Homo sapiens E9KL30 – Proteasome subunit beta

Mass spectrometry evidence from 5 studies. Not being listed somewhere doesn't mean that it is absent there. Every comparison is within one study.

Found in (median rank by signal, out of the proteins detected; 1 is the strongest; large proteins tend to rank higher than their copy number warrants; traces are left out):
• coronary artery smooth muscle cells  rank 620 of 3600 (2 studies, 590 to 650)
• T2 cells  rank 1300 of 4700 (1 study)
• craniopharyngioma  rank 1700 of 5300 (1 study)
• blood platelets  rank 2000 of 4100 (1 study)